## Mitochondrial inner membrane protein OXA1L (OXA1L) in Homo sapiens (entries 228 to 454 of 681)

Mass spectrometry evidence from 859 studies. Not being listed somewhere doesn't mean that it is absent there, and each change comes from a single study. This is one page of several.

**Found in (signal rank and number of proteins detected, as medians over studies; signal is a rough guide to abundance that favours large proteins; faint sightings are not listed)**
- HFF-1 cells (Homo sapiens with Human betaherpesvirus 5) — #2200 of 5100 (1 study)
- neural progenitor cells — #2600 of 7300 (3 studies, 1300 to 2700)
- PSN1 cells — #2900 of 8900 (1 study)
- fibroblasts — #2600 of 7000 (4 studies, 2400 to 4800)
- MDA-MB-231 cells — #2200 of 4900 (23 studies, middle half 1800 to 2500)
- hESC-derived organoids — #2600 of 7200 (1 study)
- iPSC-derived retinal pigment epithelium — #2700 of 7600 (1 study)
- brain endothelial cells — #2900 of 8500 (1 study)
- retinal pigment epithelium — #2600 of 7100 (1 study)
- SK-MEL-2 cells — #2500 of 6600 (1 study)
- cholangiocytes — #2700 of 7500 (1 study)
- QBI-293 cells — #2600 of 7000 (1 study)
- T24 cells — #2800 of 7700 (2 studies, 2700 to 2800)
- brain microvascular endothelial cells — #2200 of 4900 (5 studies, 1900 to 2500)
- HBLAK cells — #1500 of 2400 (1 study)
- HPNE cells — #2200 of 4900 (1 study)
- 1321N1 cells — #3300 of 11000 (1 study)
- RMG-1 cells — #1600 of 2500 (1 study)
- cervical squamous cell carcinoma cells — #2500 of 6300 (1 study)
- kidney endothelial cells — #2900 of 8500 (1 study)
- SaOS-2 cells — #2300 of 5400 (2 studies, 2200 to 2400)
- fibroblasts (Homo sapiens with human cytomegalovirus) — #2600 of 6600 (1 study)
- rectal cancer — #2000 of 4000 (1 study)
- HT-1080 cells — #2300 of 5000 (5 studies, 1800 to 2700)
- SKOV3-IP1 cells — #2500 of 6300 (1 study)
- vertebra — #2400 of 5700 (1 study)
- pancreatic stroma — #2300 of 5300 (1 study)
- MFM223 and MDA-MB-231 cells — #2700 of 6900 (1 study)
- liver metastasis — #2700 of 7000 (1 study)
- midbrain organoids — #2500 of 6300 (1 study)
- 22Rv1 cells — #2300 of 5100 (6 studies, 1100 to 2800)
- GAMG cells — #2700 of 7000 (2 studies, 2600 to 2800)
- MUTZ-3 cells — #2100 of 4200 (1 study)
- glioblastoma cells — #2700 of 6800 (4 studies, 1800 to 4600)
- pancreatic cancer cell lines — #1900 of 3500 (1 study)
- blood outgrowth endothelial cells — #2900 of 8300 (1 study)
- synovial membrane — #2700 of 7000 (1 study)
- umbilical vein endothelial cells — #2500 of 5900 (3 studies, 2500 to 3200)
- aortic endothelial cells — #3000 of 8600 (1 study)
- mesangial cells — #2700 of 6800 (1 study)
- Kasumi-1 cells — #2300 of 5200 (2 studies, 2300 to 2400)
- imBMEP-A cells — #1900 of 3500 (1 study)
- frontal cortex — #2100 of 4100 (1 study)
- coronary artery endothelial cells — #2000 of 3900 (2 studies, 2000 to 2100)
- myospheres — #1600 of 2500 (1 study)
- HPAC cells — #2600 of 6100 (1 study)
- A375 cells — #2500 of 6000 (11 studies, middle half 2200 to 3100)
- mesenchymal stem cells — #2700 of 6800 (3 studies, 1800 to 3900)
- TIG-3 cells — #2700 of 6700 (1 study)
- pancreatic islets — #2700 of 6900 (1 study)
- THP-1 cells — #2600 of 6100 (10 studies, middle half 2300 to 2800)
- MEG-01 cells — #2800 of 7300 (2 studies, 2700 to 3000)
- intestinal organoid monolayers (Homo sapiens with microbial community) — #2600 of 6300 (1 study)
- keratinocytes — #2100 of 4100 (6 studies, 1700 to 2700)
- dermal microvascular endothelial cells — #2700 of 6700 (2 studies, 2600 to 2900)
- KYSE-270 cells — #3000 of 8300 (1 study)
- NCI-H838 cells — #1900 of 3100 (1 study)
- LGG275 astrocytoma cells — #2400 of 5300 (1 study)
- iPSC-derived neurons — #2800 of 6800 (6 studies, 1800 to 3400)
- right atrium — #2400 of 5200 (2 studies, 2200 to 2700)
- H226 cells — #1900 of 3100 (1 study)
- stem cell-derived islets — #2300 of 4700 (1 study)
- leukemic stem/progenitor cells — #3000 of 7800 (1 study)
- prefrontal cortex — #3100 of 8500 (1 study)
- U2OS cells — #2700 of 6500 (14 studies, middle half 1900 to 3000)
- mobilized peripheral blood CD34+ cells — #3100 of 8300 (1 study)
- lung endothelial cells — #3100 of 8500 (1 study)
- U937 cells — #2600 of 5800 (5 studies, 2200 to 2900)
- DU145 cells — #2700 of 6200 (2 studies, 2100 to 3200)
- skin tumor — #2700 of 6500 (1 study)
- THP-1 cells (Homo sapiens with Mycobacterium marinum) — #1900 of 3100 (1 study)
- U-87 MG cells — #3000 of 7900 (2 studies, 2600 to 3400)
- H441 cells — #3000 of 7600 (3 studies, 1700 to 3800)
- colorectal tumor — #3000 of 8000 (2 studies, 2000 to 4100)
- HepaRG cells — #1700 of 2400 (1 study)
- renal proximal tubular epithelial cells — #3000 of 7500 (1 study)
- osteoblasts — #2900 of 7100 (1 study)
- HT-29 cells — #3000 of 7500 (5 studies, 1200 to 4000)
- HCT-15 cells — #2600 of 5900 (2 studies, 2100 to 3100)
- NB4 cells — #2400 of 4900 (2 studies, 2200 to 2600)
- NB1 cells — #3100 of 8300 (2 studies, 2600 to 3700)
- hTERT RPE-1 cells — #3000 of 7800 (2 studies, 1900 to 4200)
- U1 cells (Homo sapiens with Human immunodeficiency virus 1) — #2800 of 6400 (1 study)
- ovarian tumor — #3000 of 7300 (3 studies, 2900 to 3600)
- bone marrow plasma cells — #2400 of 4900 (2 studies, 2100 to 2800)
- Panc-1 cells — #2800 of 6600 (5 studies, 2000 to 3600)
- OCI-Ly1 cells — #3100 of 7900 (1 study)
- neuroblastoma cells — #2200 of 3800 (1 study)
- amniotic fluid cells — #1800 of 2700 (1 study)
- LM3 cells — #2500 of 5300 (1 study)
- GSC456 glioblastoma stem cells — #2900 of 7000 (1 study)
- skin fibroblasts — #2500 of 5000 (2 studies, 2200 to 2700)
- colon mucosa — #2400 of 4600 (2 studies, 2200 to 2600)
- MEL202 R625G-DEG cells — #3100 of 7900 (1 study)
- CD8+ CAR-T cells — #2800 of 6400 (1 study)
- LS174T cells — #2700 of 6000 (1 study)
- pelvis — #2600 of 5400 (1 study)
- MD55A3 cells — #3100 of 7700 (1 study)
- exocrine pancreas — #2700 of 5800 (2 studies, 2400 to 3000)
- skeletal muscle — #2400 of 4400 (2 studies, 2100 to 2600)
- HL-60 cells — #2700 of 5700 (3 studies, 1500 to 3200)
- GP2d cells — #2800 of 6200 (1 study)
- SK-N-BE(2)-C cells — #2400 of 4700 (1 study)
- renal proximal tubular epithelial cells (Homo sapiens with BK polyomavirus) — #3100 of 7500 (1 study)
- TT cells — #3200 of 8100 (1 study)
- A-498 cells — #3100 of 7400 (1 study)
- cardiac endothelial cells — #3300 of 8400 (1 study)
- myocardium — #2800 of 6000 (1 study)
- Ishikawa cells — #2600 of 5400 (2 studies, 2400 to 2900)
- brain — #2500 of 4900 (2 studies, 1900 to 3200)
- left ventricle — #2600 of 5000 (5 studies, 2500 to 2900)
- cardiac organoids — #2600 of 5200 (2 studies, 2400 to 2900)
- trophectoderm-like cells — #3400 of 8600 (1 study)
- dermal fibroblasts — #2700 of 5700 (7 studies, 1900 to 3800)
- H1975 cells — #2000 of 3000 (1 study)
- HCC1937 cells — #2300 of 4100 (1 study)
- cultured adipocytes — #2800 of 6000 (1 study)
- MDA-MB-231-LM2 cells — #2700 of 5600 (1 study)
- T-REx-293 cells — #3100 of 7100 (2 studies, 3000 to 3200)
- KGN cells — #2400 of 4200 (2 studies, 2300 to 2500)
- peripheral blood mononuclear cells — #2800 of 5900 (2 studies, 2700 to 2900)
- liver — #2600 of 5000 (12 studies, middle half 2300 to 3200)
- MKL-1 cells (Homo sapiens with Merkel cell polyomavirus) — #2300 of 3900 (1 study)
- urothelial cells — #3200 of 7500 (1 study)
- U251 cells — #3000 of 6600 (2 studies, 2500 to 3500)
- colon — #2400 of 4400 (4 studies, 2100 to 2600)
- placenta barrier model — #3100 of 7000 (1 study)
- left atrium — #2700 of 5300 (1 study)
- HFFF-TERT fibroblasts (Homo sapiens with Human betaherpesvirus 5) — #3100 of 7000 (2 studies, 2700 to 3500)
- OKF6/TERT1 cells — #2400 of 4100 (1 study)
- CD34+ bone marrow cells — #2400 of 4100 (1 study)
- lung — #3200 of 7300 (4 studies, 2400 to 5300)
- HEK293A cells — #2500 of 4400 (1 study)
- iPSC-derived macrophages — #3200 of 7200 (2 studies, 2600 to 3700)
- LNCaP AI cells — #3100 of 6700 (1 study)
- AML cells — #2800 of 5800 (4 studies, 1500 to 3400)
- CD4+CCR6+ T cells — #2600 of 5000 (1 study)
- A549 cells (Homo sapiens with Influenza B virus) — #2700 of 5300 (1 study)
- kidney — #2800 of 5400 (2 studies, 2300 to 3200)
- bronchial epithelial cells — #2800 of 5500 (1 study)
- HCCLM3 cells — #2900 of 5800 (1 study)
- craniopharyngioma — #2300 of 3600 (1 study)
- iPSC-derived neural cells — #3400 of 8300 (1 study)
- cerebral organoids — #2900 of 6100 (5 studies, 700 to 3700)
- urothelial cells (Homo sapiens with BK polyomavirus) — #3300 of 7500 (1 study)
- iPSC-derived microglia — #3100 of 6700 (2 studies, 2900 to 3300)
- cerebral cortex — #3000 of 6100 (2 studies, 2900 to 3100)
- nasal mucosa — #2400 of 4000 (1 study)
- cultured breast cell line — #3200 of 6900 (1 study)
- liver endothelial cells — #3500 of 8400 (1 study)
- glioma stem cells — #3500 of 8500 (2 studies, 2800 to 4300)
- Capan-2 cells — #2700 of 4900 (1 study)
- NALM-6 cells — #3500 of 8100 (1 study)
- 143B cells — #2600 of 4500 (1 study)
- PeTa cells — #2300 of 3700 (1 study)
- MDA-MB-468 cells — #3200 of 6700 (3 studies, 2300 to 3600)
- glioblastoma primary cells — #2200 of 3200 (1 study)
- HBEC3-KT cells — #2600 of 4600 (1 study)
- melanoma — #3300 of 7300 (1 study)
- HSC-6 cells — #2200 of 3200 (1 study)
- SU.86.86 cells — #3500 of 7900 (1 study)
- HGEK-16 gingival keratinocytes (Homo sapiens with Aggregatibacter actinomycetemcomitans) — #2200 of 3300 (1 study)
- RPTEC/TERT1 cells — #2500 of 4000 (1 study)
- 2102Ep cells — #2200 of 3200 (1 study)
- SCC-25 cells — #2200 of 3300 (1 study)
- LX-2 cells — #3400 of 7300 (2 studies, 2700 to 4000)
- A549 cells (Homo sapiens with Human adenovirus C serotype 5) — #3000 of 5600 (1 study)
- 1BR3-hTERT cells — #3400 of 7400 (1 study)
- peripheral blood leukemia cells — #3000 of 5600 (3 studies, 2900 to 3300)
- RC-K8 cells — #3500 of 7800 (1 study)
- heart — #2600 of 4300 (2 studies, 2200 to 3000)
- mature monocyte-derived dendritic cells (Homo sapiens with human herpesvirus 2) — #2500 of 3800 (1 study)
- SK-MEL-239 cells — #2700 of 4700 (1 study)
- pancreatic stellate cells — #2600 of 4200 (1 study)
- pluripotent stem cells — #3000 of 5600 (1 study)
- patient-derived glioblastoma cells — #2500 of 4100 (1 study)
- kidney cortex — #3100 of 6200 (1 study)
- testis — #3000 of 5700 (1 study)
- SK-MEL-28 cells — #4200 of 11000 (1 study)
- iPSC-derived astrocytes — #3300 of 6800 (4 studies, 2500 to 4500)
- ARPE-19 cells — #3700 of 8300 (1 study)
- C3A cells — #2400 of 3400 (1 study)
- skull — #2900 of 5100 (1 study)
- monocyte-derived mature dendritic cells (Homo sapiens with Human alphaherpesvirus 2) — #2500 of 3900 (1 study)
- cancer-associated fibroblasts — #3300 of 6700 (2 studies, 2700 to 3900)
- occipital artery — #2600 of 4200 (1 study)
- iPSC-derived midbrain progenitor cells — #3300 of 6700 (1 study)
- MelJuSo cells — #2900 of 5000 (2 studies, 2400 to 3400)
- neural stem cells — #3700 of 8400 (2 studies, 3300 to 4200)
- bronchial epithelial cells (Homo sapiens with Severe acute respiratory syndrome coronavirus 2) — #3000 of 5400 (1 study)
- acute myeloid leukemia cells — #2700 of 4300 (1 study)
- myotubes — #2800 of 4800 (1 study)
- Huh7 xenograft tumor (Homo sapiens with Mus musculus) — #2700 of 4400 (1 study)
- bronchial epithelial cells (Homo sapiens with Severe acute respiratory syndrome-related coronavirus) — #3000 of 5400 (1 study)
- BT40 cells — #2800 of 4600 (1 study)
- OVSAHO cells — #2900 of 5000 (1 study)
- OVCAR-8 cells — #3300 of 6300 (2 studies, 3200 to 3400)
- EGI-1 cells — #3200 of 5800 (1 study)
- bile duct — #2800 of 4600 (1 study)
- THP-1 macrophages — #3100 of 5500 (6 studies, 1800 to 3300)
- pancreas — #3300 of 6200 (1 study)
- EA.hy926 cells — #3700 of 7900 (2 studies, 3100 to 4300)
- AC16 cells — #3400 of 6500 (2 studies, 3000 to 3700)
- peripheral blood AML blasts — #3100 of 5500 (1 study)
- monocyte-derived mature dendritic cells (Homo sapiens with Human alphaherpesvirus 1) — #2600 of 3900 (1 study)
- THP-1 cells (Homo sapiens with Semliki Forest virus) — #3000 of 4900 (1 study)
- kidney organoids — #2700 of 4200 (1 study)
- THP-1 macrophages (Homo sapiens with Vaccinia virus) — #3600 of 7200 (1 study)
- PNT1A cells — #3100 of 5300 (1 study)
- synovial fibroblasts — #3300 of 6000 (1 study)
- colorectal cancer organoids — #3400 of 6300 (2 studies, 3300 to 3500)
- cortical organoids — #3000 of 4900 (3 studies, 2800 to 3000)
- lung tumor — #3500 of 6800 (2 studies, 3200 to 3800)
- perirhinal cortex — #3000 of 4900 (1 study)
- cerebellum — #2700 of 3900 (1 study)
- MM.1S cells — #3300 of 5900 (7 studies, 2500 to 4900)
- monocyte-derived mature dendritic cells — #2700 of 3900 (1 study)
- pancreatic tumor — #3900 of 8200 (2 studies, 2800 to 4900)
- MDA-MB-415 cells — #2700 of 4000 (1 study)
- exocrine pancreas parenchyma — #3300 of 5900 (1 study)
- CaOV3 cells — #3100 of 5000 (1 study)
- lung adenocarcinoma cells — #3700 of 7100 (2 studies, 2500 to 4800)
- right atrial appendage — #2700 of 3900 (1 study)
- kidney tubulointerstitium — #3600 of 6800 (1 study)
- OPM-2 cells — #3900 of 8100 (1 study)
- pleura — #3200 of 5500 (1 study)
- JJN-3 cells — #4000 of 8400 (1 study)